11beta-Hydroxyandrosterone glucuronide

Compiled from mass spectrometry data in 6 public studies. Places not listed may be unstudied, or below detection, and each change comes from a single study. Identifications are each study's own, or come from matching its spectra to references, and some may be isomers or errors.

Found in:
blood plasma (Homo sapiens); 6 studies

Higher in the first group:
blood plasma of obese adults vs blood plasma of lean adults without neuropathy; obesity without neuropathy vs lean controls: 1.8× (n=43)
blood plasma of obese adults vs blood plasma of lean adults without neuropathy; obese with neuropathy vs lean controls: 1.9× (n=43)